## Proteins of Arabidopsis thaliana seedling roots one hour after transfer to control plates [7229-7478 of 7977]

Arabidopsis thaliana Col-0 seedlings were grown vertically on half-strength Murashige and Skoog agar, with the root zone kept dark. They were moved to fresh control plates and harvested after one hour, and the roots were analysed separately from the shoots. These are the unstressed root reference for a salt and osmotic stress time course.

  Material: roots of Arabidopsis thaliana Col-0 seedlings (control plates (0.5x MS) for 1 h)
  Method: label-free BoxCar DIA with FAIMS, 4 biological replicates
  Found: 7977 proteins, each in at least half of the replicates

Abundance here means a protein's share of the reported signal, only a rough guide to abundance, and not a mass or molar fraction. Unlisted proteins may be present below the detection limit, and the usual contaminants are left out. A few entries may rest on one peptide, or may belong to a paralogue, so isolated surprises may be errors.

| Rank | Id | Accession | Protein | Abundance (ppm) | Seen in |
| --- | --- | --- | --- | --- | --- |
| 7229 | BHLH122 | Q9C690 | Transcription factor bHLH122 | 3.9 | 4/4 |
| 7230 | At3g51140 | AT3G51140 | DnaJ (DUF3353) | 3.9 | 4/4 |
| 7231 | AT1G33050 | AT1G33050 | Uncharacterized protein | 3.9 | 4/4 |
| 7232 | DGK7 | F4JQ95 | Diacylglycerol kinase 7 | 3.9 | 4/4 |
| 7233 | URED | Q7Y0S0 | Urease accessory protein D | 3.9 | 2/4 |
| 7234 | APUM2 | Q9ZW06 | Pumilio homolog 2 | 3.9 | 4/4 |
| 7235 | ABCG6 | Q9FNB5 | ABC transporter G family member 6 | 3.9 | 4/4 |
| 7236 | VPS37-2 | Q3EBL9 | Vacuolar protein-sorting-associated protein 37 homolog 2 | 3.9 | 4/4 |
| 7237 | NPR5/NPR6 | Q9ZVC2 | Regulatory protein NPR5 | 3.9 | 2/4 |
| 7238 | B3GALT12 | Q66GS2 | Probable beta-1,3-galactosyltransferase 12 | 3.9 | 4/4 |
| 7239 | SS1 | Q9FNF2 | Starch synthase 1, chloroplastic/amyloplastic | 3.9 | 3/4 |
| 7240 | AT3G26910 | AT3G26910 | hydroxyproline-rich glycoprotein family protein | 3.9 | 2/4 |
| 7241 | At5g05960 | AT5G05960 | Bifunctional inhibitor/lipid-transfer protein/seed storage 2S albumin superfamily protein | 3.9 | 3/4 |
| 7242 | At1g06650 | Q8H1S4 | 1-aminocyclopropane-1-carboxylate oxidase homolog 3 | 3.9 | 4/4 |
| 7243 | AT5G57070.1 | AT5G57070.1 | hydroxyproline-rich glycoprotein family protein | 3.9 | 4/4 |
| 7244 | PUB9 | Q9SRT0 | U-box domain-containing protein 9 | 3.9 | 4/4 |
| 7245 | AT5G40540 | AT5G40540 | Protein kinase superfamily protein | 3.8 | 4/4 |
| 7246 | AT1G58190 | AT1G58190 | receptor like protein 9 | 3.8 | 2/4 |
| 7247 | AT4G28990 | AT4G28990 | RNA-binding protein-like protein | 3.8 | 2/4 |
| 7248 | FPP3 | Q9MA92 | Filament-like plant protein 3 | 3.8 | 3/4 |
| 7249 | At1g75030 | AT1G75030 | thaumatin-like protein 3 | 3.8 | 4/4 |
| 7250 | GATA25 | Q9LRH6 | GATA transcription factor 25 | 3.8 | 2/4 |
| 7251 | L2HGDH | Q9LES4 | L-2-hydroxyglutarate dehydrogenase, mitochondrial | 3.8 | 4/4 |
| 7252 | KINUB | Q9LPC6 | Kinesin-like protein KIN-UB | 3.8 | 4/4 |
| 7253 | At5g06360 | AT5G06360 | Ribosomal protein S8e family protein | 3.8 | 4/4 |
| 7254 | LRR2/LRR1 | Q6NQP4 | Leucine-rich repeat protein 2 | 3.8 | 4/4 |
| 7255 | FTSH9 | Q9FIM2 | ATP-dependent zinc metalloprotease FTSH 9, chloroplastic | 3.8 | 3/4 |
| 7256 | AT1G52530 | AT1G52530 | Hus1-like protein | 3.8 | 4/4 |
| 7257 | TTL3 | Q9SIN1 | Inactive TPR repeat-containing thioredoxin TTL3 | 3.8 | 4/4 |
| 7258 | At1g23960 | Q8RXM6 | UPF0725 protein At1g23960 | 3.7 | 3/4 |
| 7259 | AIPP3 | Q8RXT5 | ASI1-immunoprecipitated protein 3 | 3.7 | 4/4 |
| 7260 | CKA2 | Q08466 | Casein kinase II subunit alpha-2 | 3.7 | 3/4 |
| 7261 | ATRX | F4HW51 | Protein CHROMATIN REMODELING 20 | 3.7 | 4/4 |
| 7262 | NPF5.10 | Q0WP01 | Protein NRT1/ PTR FAMILY 5.10 | 3.7 | 2/4 |
| 7263 | B'BETA | O04376 | Serine/threonine protein phosphatase 2A 57 kDa regulatory subunit B' beta isoform | 3.7 | 4/4 |
| 7264 | AT1G80210.1 | AT1G80210.1 | Mov34/MPN/PAD-1 family protein | 3.7 | 4/4 |
| 7265 | At4g27595 | F4JJP1 | WEB family protein At4g27595, chloroplastic | 3.7 | 3/4 |
| 7266 | DSP4 | Q940L5 | Inositol diphosphatase DSP4 | 3.7 | 3/4 |
| 7267 | WLIM1 | Q94JX5 | LIM domain-containing protein WLIM1 | 3.7 | 4/4 |
| 7268 | ESK1 | Q9LY46 | Xylan O-acetyltransferase 1 | 3.7 | 3/4 |
| 7269 | NUP50B | Q9LW88 | Nuclear pore complex protein NUP50B | 3.7 | 4/4 |
| 7270 | AT2G32580 | AT2G32580 | transmembrane protein%2C putative (DUF1068) | 3.7 | 4/4 |
| 7271 | MYC3 | Q9FIP9 | Transcription factor MYC3 | 3.7 | 2/4 |
| 7272 | RANBP1C | P92985 | Ran-binding protein 1 homolog c | 3.7 | 4/4 |
| 7273 | GC2 | B0F9L7 | Golgin candidate 2 | 3.6 | 4/4 |
| 7274 | RID1 | F4IE66 | Pre-mRNA-splicing factor ATP-dependent RNA helicase DEAH10 | 3.6 | 3/4 |
| 7275 | RD22 | Q08298 | BURP domain protein RD22 | 3.6 | 3/4 |
| 7276 | At1g07970 | AT1G07970 | cytochrome B561%2C amino-terminal protein | 3.6 | 3/4 |
| 7277 | CALS7 | Q9SHJ3 | Callose synthase 7 | 3.6 | 4/4 |
| 7278 | At1g68220 | AT1G68220 | aerobic coproporphyrinogen-III oxidase (DUF1218) | 3.6 | 3/4 |
| 7279 | STR15 | Q38853 | Rhodanese-like domain-containing protein 15, chloroplastic | 3.6 | 2/4 |
| 7280 | At3g52905 | AT3G52905 | Polynucleotidyl transferase%2C ribonuclease H-like superfamily protein | 3.6 | 4/4 |
| 7281 | AT1G12740.1 | AT1G12740.1 | cytochrome P450%2C family 87%2C subfamily A%2C polypeptide 2 | 3.6 | 4/4 |
| 7282 | AT3G09550 | AT3G09550 | Ankyrin repeat family protein | 3.6 | 3/4 |
| 7283 | OVA4 | Q8RXE9 | Tryptophan--tRNA ligase, chloroplastic/mitochondrial | 3.6 | 4/4 |
| 7284 | TIR1 | Q570C0 | Protein TRANSPORT INHIBITOR RESPONSE 1 | 3.6 | 4/4 |
| 7285 | AT1G77480 | AT1G77480 | Eukaryotic aspartyl protease family protein | 3.6 | 4/4 |
| 7286 | BSMT1 | Q6XMI3 | Salicylate/benzoate carboxyl methyltransferase | 3.6 | 3/4 |
| 7287 | PLL1 | O82302 | Protein phosphatase 2C 29 | 3.6 | 4/4 |
| 7288 | At4g30390 | AT4G30390 | UDP-arabinopyranose mutase | 3.6 | 3/4 |
| 7289 | At4g26790 | Q8VY93 | GDSL esterase/lipase At4g26790 | 3.5 | 3/4 |
| 7290 | SAC3B | F4JAU2 | SAC3 family protein B | 3.5 | 4/4 |
| 7291 | PDF2.2 | Q39182 | Defensin-like protein 2 | 3.5 | 4/4 |
| 7292 | At4g33640 | Q8LBN7 | Costars family protein At4g33640 | 3.5 | 3/4 |
| 7293 | PREP2 | Q8VY06 | Presequence protease 2, chloroplastic/mitochondrial | 3.5 | 4/4 |
| 7294 | GOLS2 | Q9FXB2 | Galactinol synthase 2 | 3.5 | 4/4 |
| 7295 | At5g01230 | AT5G01230 | S-adenosyl-L-methionine-dependent methyltransferases superfamily protein | 3.5 | 4/4 |
| 7296 | PHB7 | Q9FFH5 | Prohibitin-7, mitochondrial | 3.5 | 3/4 |
| 7297 | MORF6 | O82169 | Multiple organellar RNA editing factor 6, mitochondrial | 3.5 | 2/4 |
| 7298 | AT1G13140.1 | AT1G13140.1 | cytochrome P450%2C family 86%2C subfamily C%2C polypeptide 3 | 3.5 | 3/4 |
| 7299 | SEC1B | Q9SZ77 | Protein transport Sec1b | 3.5 | 3/4 |
| 7300 | PER52 | Q9FLC0 | Peroxidase 52 | 3.5 | 3/4 |
| 7301 | AT3G19080 | AT3G19080 | SWIB complex BAF60b domain-containing protein | 3.5 | 3/4 |
| 7302 | At4g12170 | AT4G12170 | Thioredoxin superfamily protein | 3.5 | 4/4 |
| 7303 | REM4.1 | Q93YN8 | Remorin 4.1 | 3.5 | 4/4 |
| 7304 | At2g27500 | Q9ZQG9 | Glucan endo-1,3-beta-glucosidase 14 | 3.5 | 4/4 |
| 7305 | NAC014 | B5X570 | NAC domain-containing protein 14 | 3.5 | 4/4 |
| 7306 | TKPR2 | Q9CA28 | Tetraketide alpha-pyrone reductase 2 | 3.5 | 4/4 |
| 7307 | rpl22 | P56795 | Large ribosomal subunit protein uL22c | 3.5 | 4/4 |
| 7308 | At5g48335 | AT5G48335 | At5g48335 | 3.5 | 4/4 |
| 7309 | SCPL25 | Q8L9Y0 | Serine carboxypeptidase-like 25 | 3.5 | 4/4 |
| 7310 | GRXC5 | Q8GWS0 | Glutaredoxin-C5, chloroplastic | 3.5 | 2/4 |
| 7311 | At5g24680 | AT5G24680 | Peptidase C78%2C ubiquitin fold modifier-specific peptidase 1/ 2 | 3.5 | 4/4 |
| 7312 | AT2G24990 | AT2G24990 | Serine/threonine-protein kinase Rio1 | 3.4 | 2/4 |
| 7313 | PAT20 | Q9LIE4 | Probable protein S-acyltransferase 20 | 3.4 | 2/4 |
| 7314 | MTP9 | Q9SAJ7 | Metal tolerance protein 9 | 3.4 | 3/4 |
| 7315 | NEDP1 | Q9LSS7 | NEDD8-specific protease 1 | 3.4 | 4/4 |
| 7316 | At3g62730 | AT3G62730 | desiccation-like protein | 3.4 | 2/4 |
| 7317 | OFUT38 | F4KF16 | O-fucosyltransferase 38 | 3.4 | 3/4 |
| 7318 | AT1G30080 | AT1G30080 | Glycosyl hydrolase superfamily protein | 3.4 | 4/4 |
| 7319 | At5g14050 | Q9FMU5 | U3 small nucleolar RNA-associated protein 18 homolog | 3.4 | 3/4 |
| 7320 | SYP43 | Q9SUJ1 | Syntaxin-43 | 3.4 | 4/4 |
| 7321 | At5g56590 | Q9FJU9 | Glucan endo-1,3-beta-glucosidase 13 | 3.4 | 4/4 |
| 7322 | NDC80 | Q9M1G5 | Kinetochore protein NDC80 homolog | 3.4 | 4/4 |
| 7323 | TIC56 | Q7Y1W1 | Protein TIC 56, chloroplastic | 3.4 | 4/4 |
| 7324 | MSH2 | O24617 | DNA mismatch repair protein MSH2 | 3.4 | 2/4 |
| 7325 | MON1 | Q9SKN1 | Vacuolar fusion protein MON1 homolog | 3.4 | 4/4 |
| 7326 | MSH7 | Q9SMV7 | DNA mismatch repair protein MSH7 | 3.4 | 4/4 |
| 7327 | POSF21 | Q04088 | Probable transcription factor PosF21 | 3.4 | 4/4 |
| 7328 | At5g66910 | Q9FKZ0 | Probable disease resistance protein At5g66910 | 3.3 | 3/4 |
| 7329 | AT1G10380 | AT1G10380 | Putative membrane lipoprotein | 3.3 | 4/4 |
| 7330 | MED15A | F4I171 | Mediator of RNA polymerase II transcription subunit 15a | 3.3 | 2/4 |
| 7331 | AT4G18070 | AT4G18070 | suppressor | 3.3 | 4/4 |
| 7332 | CXXS1 | Q8LDI5 | Thioredoxin-like protein CXXS1 | 3.3 | 2/4 |
| 7333 | PHYD | P42497 | Phytochrome D | 3.3 | 4/4 |
| 7334 | FRS12 | Q3E7I5 | Protein FAR1-RELATED SEQUENCE 12 | 3.3 | 4/4 |
| 7335 | AT4G32560 | AT4G32560 | paramyosin-like protein | 3.3 | 4/4 |
| 7336 | GNAT9 | Q8S8E7 | GCN5-related N-acetyltransferase 9 | 3.3 | 4/4 |
| 7337 | At1g72790 | AT1G72790 | hydroxyproline-rich glycoprotein family protein | 3.3 | 3/4 |
| 7338 | AT1G60640 | AT1G60640 | stress response protein | 3.3 | 4/4 |
| 7339 | ATXR3 | O23372 | Histone-lysine N-methyltransferase ATXR3 | 3.3 | 4/4 |
| 7340 | IQM1 | O82645 | IQ domain-containing protein IQM1 | 3.3 | 2/4 |
| 7341 | At4g37440 | AT4G37440 | Uncharacterized protein At4g37440 | 3.3 | 3/4 |
| 7342 | FKBP20-2 | Q0WRJ7 | Peptidyl-prolyl cis-trans isomerase FKBP20-2, chloroplastic | 3.3 | 4/4 |
| 7343 | SCL31 | Q3EDH0 | Scarecrow-like protein 31 | 3.3 | 2/4 |
| 7344 | AT5G14210 | AT5G14210 | Leucine-rich repeat protein kinase family protein | 3.3 | 2/4 |
| 7345 | ALP1 | Q94K49 | Protein ANTAGONIST OF LIKE HETEROCHROMATIN PROTEIN 1 | 3.3 | 3/4 |
| 7346 | SPL2 | Q9SYH3 | E3 ubiquitin-protein ligase SPL2 | 3.3 | 4/4 |
| 7347 | MPT2 | Q9M2Z8 | Mitochondrial phosphate carrier protein 2, mitochondrial | 3.2 | 3/4 |
| 7348 | RER1A | O48670 | Protein RER1A | 3.2 | 3/4 |
| 7349 | MOS2 | Q9C801 | Protein MOS2 | 3.2 | 4/4 |
| 7350 | At5g10750 | AT5G10750 | enhanced disease resistance-like protein (DUF1336) | 3.2 | 4/4 |
| 7351 | At4g36795 | AT4G36795 | Secreted protein | 3.2 | 2/4 |
| 7352 | LRK10L-1.3 | Q8VYG0 | LEAF RUST 10 DISEASE-RESISTANCE LOCUS RECEPTOR-LIKE PROTEIN KINASE-like 1.3 | 3.2 | 3/4 |
| 7353 | PUB32 | Q94A51 | U-box domain-containing protein 32 | 3.2 | 3/4 |
| 7354 | AT1G21370 | AT1G21370 | transmembrane protein | 3.2 | 4/4 |
| 7355 | At1g11820 | O65399 | Glucan endo-1,3-beta-glucosidase 1 | 3.2 | 4/4 |
| 7356 | PER60 | Q9FMR0 | Peroxidase 60 | 3.2 | 3/4 |
| 7357 | AT1G50520.1 | AT1G50520.1 | cytochrome P450%2C family 705%2C subfamily A%2C polypeptide 27 | 3.2 | 3/4 |
| 7358 | IMP1A | Q6NLT8 | Mitochondrial ATP-independent inner membrane protease subunit 1a | 3.2 | 3/4 |
| 7359 | At5g49530 | AT5G49530 | SIN-like family protein | 3.1 | 4/4 |
| 7360 | PCRK2 | Q9LZF8 | Serine/threonine-protein kinase PCRK2 | 3.1 | 4/4 |
| 7361 | CYCH1-1 | Q8W5S1 | Cyclin-H1-1 | 3.1 | 4/4 |
| 7362 | MAN2/MAN5 | Q7Y223 | Mannan endo-1,4-beta-mannosidase 2 | 3.1 | 4/4 |
| 7363 | SLK2 | Q94BP0 | Probable transcriptional regulator SLK2 | 3.1 | 4/4 |
| 7364 | CHL | Q9STS7 | Chloroplastic lipocalin | 3.1 | 2/4 |
| 7365 | PEX6 | Q8RY16 | Peroxisomal ATPase PEX6 | 3.1 | 4/4 |
| 7366 | At1g13130 | AT1G13130 | Cellulase (glycosyl hydrolase family 5) protein | 3.1 | 4/4 |
| 7367 | CYB561A | Q8L856 | Transmembrane ascorbate ferrireductase 1 | 3.1 | 2/4 |
| 7368 | rps11 | P56802 | Small ribosomal subunit protein uS11c | 3.1 | 3/4 |
| 7369 | NPGR1 | Q9CB03 | Protein NPGR1 | 3.1 | 4/4 |
| 7370 | At5g11970 | AT5G11970 | ABC family ABC transporter%2C putative (DUF3511) | 3.1 | 4/4 |
| 7371 | CPK10 | Q9M9V8 | Calcium-dependent protein kinase 10 | 3.1 | 4/4 |
| 7372 | MED25 | Q7XYY2 | Mediator of RNA polymerase II transcription subunit 25 | 3.1 | 4/4 |
| 7373 | ATG5 | Q9FFI2 | Autophagy protein 5 | 3.1 | 4/4 |
| 7374 | AT2G40110 | AT2G40110 | Yippee family putative zinc-binding protein | 3.1 | 3/4 |
| 7375 | NFYB2 | Q9FGJ3 | Nuclear transcription factor Y subunit B-2 | 3.1 | 4/4 |
| 7376 | RAR1 | Q9SE33 | Cysteine and histidine-rich domain-containing protein RAR1 | 3.1 | 4/4 |
| 7377 | At5g62370 | Q9LVA2 | Pentatricopeptide repeat-containing protein At5g62370 | 3.1 | 3/4 |
| 7378 | AT3G13670.1 | AT3G13670.1 | Protein kinase family protein | 3.1 | 4/4 |
| 7379 | BHLH35 | Q2HIV9 | Transcription factor bHLH35 | 3.1 | 3/4 |
| 7380 | AT5G58190 | AT5G58190 | evolutionarily conserved C-terminal region 10 | 3 | 4/4 |
| 7381 | PLDALPHA4 | Q9C888 | Phospholipase D alpha 4 | 3 | 3/4 |
| 7382 | AT3G10250 | AT3G10250 | histidine-tRNA ligase | 3 | 4/4 |
| 7383 | RABA1F | Q9FJH0 | Ras-related protein RABA1f | 3 | 4/4 |
| 7384 | DSS1(I) | Q9XIR8 | Protein DELETION OF SUV3 SUPPRESSOR 1(I) | 3 | 4/4 |
| 7385 | At1g23160 | AT1G23160 | Auxin-responsive GH3 family protein | 3 | 3/4 |
| 7386 | AT5G06220 | AT5G06220 | LETM1-like protein | 3 | 3/4 |
| 7387 | GET3D | Q6DYE4 | ATPase GET3D, chloroplastic | 3 | 2/4 |
| 7388 | MLO8 | O22757 | MLO-like protein 8 | 3 | 4/4 |
| 7389 | At1g58280 | F4IBB2 | Phosphoglycerate mutase-like protein 2 | 3 | 4/4 |
| 7390 | TOM20-2 | P82873 | Mitochondrial import receptor subunit TOM20-2 | 3 | 4/4 |
| 7391 | CBL8 | Q9FUQ7 | Calcineurin B-like protein 8 | 3 | 4/4 |
| 7392 | MKK4 | O80397 | Mitogen-activated protein kinase kinase 4 | 3 | 2/4 |
| 7393 | AT1G34550.1 | AT1G34550.1 | transmembrane protein (DUF616) | 3 | 2/4 |
| 7394 | FTSH10 | Q8VZI8 | ATP-dependent zinc metalloprotease FTSH 10, mitochondrial | 3 | 3/4 |
| 7395 | At1g76720 | AT1G76720 | eukaryotic translation initiation factor 2 (eIF-2) family protein | 3 | 2/4 |
| 7396 | MSL6 | Q9SYM1 | Mechanosensitive ion channel protein 6 | 3 | 2/4 |
| 7397 | KIN5C | P82266 | Kinesin-like protein KIN-5C | 3 | 3/4 |
| 7398 | AT1G07705.1 | AT1G07705.1 | NOT2 / NOT3 / NOT5 family | 3 | 3/4 |
| 7399 | At3g28580 | Q9LJJ7 | AAA-ATPase At3g28580 | 2.9 | 3/4 |
| 7400 | CBSDUF3 | Q9ZQR4 | DUF21 domain-containing protein At2g14520 | 2.9 | 4/4 |
| 7401 | HEME1 | Q93ZB6 | Uroporphyrinogen decarboxylase 1, chloroplastic | 2.9 | 3/4 |
| 7402 | APXT | Q42593 | L-ascorbate peroxidase T, chloroplastic | 2.9 | 3/4 |
| 7403 | ELF5 | Q9LV14 | Protein EARLY FLOWERING 5 | 2.9 | 2/4 |
| 7404 | At2g46000 | AT2G46000 | LDL receptor wingless signaling/trafficking chaperone | 2.9 | 4/4 |
| 7405 | IBR5 | Q84JU4 | Protein-tyrosine-phosphatase IBR5 | 2.9 | 3/4 |
| 7406 | RDR6 | Q9SG02 | RNA-dependent RNA polymerase 6 | 2.9 | 2/4 |
| 7407 | SBT1.2 | O64495 | Subtilisin-like protease SBT1.2 | 2.9 | 2/4 |
| 7408 | KIN7D | Q8W5R5 | Kinesin-like protein KIN-7D, mitochondrial | 2.9 | 3/4 |
| 7409 | At4g36520 | AT4G36520 | Chaperone DnaJ-domain superfamily protein | 2.9 | 2/4 |
| 7410 | AT5G42930.1 | AT5G42930.1 | alpha/beta-Hydrolases superfamily protein | 2.9 | 2/4 |
| 7411 | At4g11800 | AT4G11800 | Calcineurin-like metallo-phosphoesterase superfamily protein | 2.9 | 4/4 |
| 7412 | At2g42975 | AT2G42975 | myosin-G heavy chain-like protein | 2.9 | 2/4 |
| 7413 | PUX13 | Q9C5G7 | Plant UBX domain-containing protein 13 | 2.9 | 4/4 |
| 7414 | atpF | P56759 | ATP synthase subunit b, chloroplastic | 2.9 | 3/4 |
| 7415 | PORB | P21218 | Protochlorophyllide reductase B, chloroplastic | 2.8 | 3/4 |
| 7416 | CYCL1-1 | Q8RWV3 | Cyclin-L1-1 | 2.8 | 3/4 |
| 7417 | DXS | Q38854 | 1-deoxy-D-xylulose-5-phosphate synthase, chloroplastic | 2.8 | 3/4 |
| 7418 | PAPS4 | Q8VYW1 | Nuclear poly(A) polymerase 4 | 2.8 | 4/4 |
| 7419 | At1g33811 | Q8L5Z1 | GDSL esterase/lipase At1g33811 | 2.8 | 4/4 |
| 7420 | LPPG | Q6NLA5 | Lipid phosphate phosphatase gamma | 2.8 | 4/4 |
| 7421 | At5g62550 | AT5G62550 | microtubule-associated futsch-like protein | 2.8 | 4/4 |
| 7422 | ARR14 | Q8L9Y3 | Two-component response regulator ARR14 | 2.8 | 3/4 |
| 7423 | OSCA4.1 | Q9SZT4 | Hyperosmolality-gated Ca2+ permeable channel 4.1 | 2.8 | 3/4 |
| 7424 | ASK4 | Q9LNT9 | SKP1-like protein 4 | 2.8 | 2/4 |
| 7425 | FAX6 | Q9LJU6 | Protein FATTY ACID EXPORT 6 | 2.8 | 3/4 |
| 7426 | AT3G21290 | AT3G21290 | dentin sialophosphoprotein-like protein | 2.8 | 3/4 |
| 7427 | AT3G06330 | AT3G06330 | RING/U-box superfamily protein | 2.8 | 4/4 |
| 7428 | OFUT31 | Q7Y030 | O-fucosyltransferase 31 | 2.8 | 4/4 |
| 7429 | STOP1 | Q9C8N5 | Protein SENSITIVE TO PROTON RHIZOTOXICITY 1 | 2.8 | 4/4 |
| 7430 | CPK27 | Q9ZSA4 | Calcium-dependent protein kinase 27 | 2.7 | 2/4 |
| 7431 | At2g35900 | AT2G35900 | Mal d 1-associated protein | 2.7 | 4/4 |
| 7432 | PRMT12 | O82210 | Probable protein arginine N-methyltransferase 1.2 | 2.7 | 4/4 |
| 7433 | AT5G23760.1 | AT5G23760.1 | Copper transport protein family | 2.7 | 4/4 |
| 7434 | At2g29020 | AT2G29020 | Rab5-interacting family protein | 2.7 | 3/4 |
| 7435 | AT5G40520 | AT5G40520 | DNA double-strand break repair protein | 2.7 | 4/4 |
| 7436 | AT5G53310 | AT5G53310 | myosin heavy chain-like protein | 2.7 | 3/4 |
| 7437 | AT5G41020.1 | AT5G41020.1 | myb family transcription factor | 2.7 | 4/4 |
| 7438 | TAR2 | Q94A02 | Tryptophan aminotransferase-related protein 2 | 2.7 | 2/4 |
| 7439 | MFDR | Q8W3L1 | NADPH:adrenodoxin oxidoreductase, mitochondrial | 2.7 | 2/4 |
| 7440 | CALS11 | Q9S9U0 | Callose synthase 11 | 2.7 | 4/4 |
| 7441 | AT5G55550 | AT5G55550 | RNA-binding (RRM/RBD/RNP motifs) family protein | 2.7 | 3/4 |
| 7442 | PARG2 | Q8VYA1 | Probable poly(ADP-ribose) glycohydrolase 2 | 2.7 | 4/4 |
| 7443 | AT5G24970 | AT5G24970 | Protein kinase superfamily protein | 2.7 | 3/4 |
| 7444 | CNGC6 | O82226 | Probable cyclic nucleotide-gated ion channel 6 | 2.7 | 2/4 |
| 7445 | LTPG17 | Q8GYS8 | Non-specific lipid transfer protein GPI-anchored 17 | 2.7 | 4/4 |
| 7446 | SEC | Q9M8Y0 | Probable UDP-N-acetylglucosamine--peptide N-acetylglucosaminyltransferase SEC | 2.7 | 2/4 |
| 7447 | At1g19370 | AT1G19370 | membrane protein | 2.7 | 3/4 |
| 7448 | At1g01840 | AT1G01840 | AP2-like ethylene-responsive transcription factor SNZ | 2.7 | 4/4 |
| 7449 | CPK8 | Q42438 | Calcium-dependent protein kinase 8 | 2.7 | 3/4 |
| 7450 | AT1G21350 | AT1G21350 | Thioredoxin superfamily protein | 2.7 | 4/4 |
| 7451 | HSP22.0 | Q38806 | 22.0 kDa heat shock protein | 2.7 | 2/4 |
| 7452 | ALB3 | Q8LBP4 | Inner membrane protein ALBINO3, chloroplastic | 2.7 | 3/4 |
| 7453 | At4g14096 | Q94B46 | F-box/LRR-repeat protein At4g14096 | 2.6 | 3/4 |
| 7454 | IRX12 | O80434 | Laccase-4 | 2.6 | 2/4 |
| 7455 | At5g61450 | AT5G61450 | P-loop containing nucleoside triphosphate hydrolases superfamily protein | 2.6 | 4/4 |
| 7456 | At5g37760 | AT5G37760 | Chaperone DnaJ-domain superfamily protein | 2.6 | 3/4 |
| 7457 | NUF2 | Q8RXJ0 | Kinetochore protein NUF2 homolog | 2.6 | 3/4 |
| 7458 | At2g43180 | AT2G43180 | Phosphoenolpyruvate carboxylase family protein | 2.6 | 2/4 |
| 7459 | At1g48840 | AT1G48840 | heat-inducible transcription repressor (DUF639) | 2.6 | 4/4 |
| 7460 | AT5G37590 | AT5G37590 | Tetratricopeptide repeat (TPR)-like superfamily protein | 2.6 | 4/4 |
| 7461 | NPF2.4 | Q9M173 | Protein NRT1/ PTR FAMILY 2.4 | 2.6 | 2/4 |
| 7462 | At1g07210 | AT1G07210 | Ribosomal protein S18 | 2.6 | 4/4 |
| 7463 | O3L4 | Q8L9W8 | Protein OXIDATIVE STRESS 3 LIKE 4 | 2.6 | 4/4 |
| 7464 | AT2G40570 | AT2G40570 | initiator tRNA phosphoribosyl transferase family protein | 2.6 | 4/4 |
| 7465 | HTH | Q9S746 | Protein HOTHEAD | 2.6 | 4/4 |
| 7466 | DMS3 | Q94A79 | Protein DEFECTIVE IN MERISTEM SILENCING 3 | 2.6 | 4/4 |
| 7467 | AMC3 | Q9FMG1 | Metacaspase-3 | 2.6 | 2/4 |
| 7468 | GPAT8 | Q5XF03 | Probable glycerol-3-phosphate acyltransferase 8 | 2.5 | 4/4 |
| 7469 | At5g42170/At5g42160 | Q9FHW9 | GDSL esterase/lipase At5g42170 | 2.5 | 2/4 |
| 7470 | AT3G62200.1 | AT3G62200.1 | Putative endonuclease or glycosyl hydrolase | 2.5 | 3/4 |
| 7471 | AT2G17530 | AT2G17530 | Protein kinase superfamily protein | 2.5 | 3/4 |
| 7472 | ARL8B | Q93Y31 | ADP-ribosylation factor-like protein 8b | 2.5 | 3/4 |
| 7473 | At2g21235 | AT2G21235 | Basic-leucine zipper (bZIP) transcription factor family protein | 2.5 | 2/4 |
| 7474 | AT4G39630 | AT4G39630 | translation initiation factor | 2.5 | 3/4 |
| 7475 | At1g75260 | AT1G75260 | oxidoreductases%2C acting on NADH or NADPH | 2.5 | 2/4 |
| 7476 | ROD1/At3g15830 | Q9LVZ7 | Phosphatidylcholine:diacylglycerol cholinephosphotransferase 1 | 2.5 | 3/4 |
| 7477 | TAF2 | Q8LPF0 | Transcription initiation factor TFIID subunit 2 | 2.5 | 2/4 |
| 7478 | At3g10210 | AT3G10210 | SEC14 cytosolic factor family protein / phosphoglyceride transfer family protein | 2.5 | 4/4 |